== At1g22800 Putative methyltransferase At1g22800, mitochondrial in Arabidopsis thaliana [O80543] ==

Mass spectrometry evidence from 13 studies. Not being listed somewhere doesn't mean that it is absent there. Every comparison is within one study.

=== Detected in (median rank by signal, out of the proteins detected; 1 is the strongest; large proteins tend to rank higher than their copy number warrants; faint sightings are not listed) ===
  seed; #2200 of 7800 (1 study)
  cell suspension culture; #1900 of 4800 (1 study)
  whole plant; #3800 of 7700 (2 studies, 3200 to 4500)
  seedling; #3400 of 5800 (3 studies, 2400 to 3800)
  root; #4000 of 7100 (2 studies, 3600 to 4400)

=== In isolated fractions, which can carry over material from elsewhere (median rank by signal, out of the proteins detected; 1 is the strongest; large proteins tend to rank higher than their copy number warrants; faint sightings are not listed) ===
  cell suspension culture, soluble fraction; #1400 of 6000 (1 study)

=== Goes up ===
  8-day-old dark-grown seedlings of Arabidopsis thaliana; lon1-1 mutant vs wild type Col-0: 2.5x (n=3)

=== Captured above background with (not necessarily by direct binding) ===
  mitochondria from flower buds of Arabidopsis thaliana expressing the IMTACT construct; IMTACT affinity-purified vs crude mitochondrial fraction, flower buds: 3.4x (n=4)
  anti-HA pull-downs from mitochondria purified from Arabidopsis thaliana; mtIF3-HA pull-down vs wild-type control pull-down: quantified only in mtIF3-HA (n=2)
  streptavidin pull-downs of mitochondria from Arabidopsis thaliana root cell cultures; MTF BirA mitochondrial pull-down vs wild-type control pull-down: 2.4x (n=3)
  mRACE affinity purifications from Arabidopsis thaliana root cultures; mRACE pull-down of MTF-labelled mitochondria vs wild-type negative control, root cultures: 2.7x (n=3)